## SYNCRIP Synaptotagmin binding cytoplasmic RNA interacting protein in Macaca fascicularis [A0A2K5TQH1]

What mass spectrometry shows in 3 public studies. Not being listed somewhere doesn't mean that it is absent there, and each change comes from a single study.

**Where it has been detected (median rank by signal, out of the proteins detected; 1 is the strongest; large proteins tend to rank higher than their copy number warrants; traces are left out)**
cerebral cortex; #670 of 5300 (1 study)
spinal cord; #670 of 5200 (1 study)
liver; #660 of 4300 (1 study)

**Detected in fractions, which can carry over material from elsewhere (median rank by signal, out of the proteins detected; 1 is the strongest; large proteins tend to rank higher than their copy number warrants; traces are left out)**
cerebral cortex, synaptosomes; #870 of 7900 (1 study)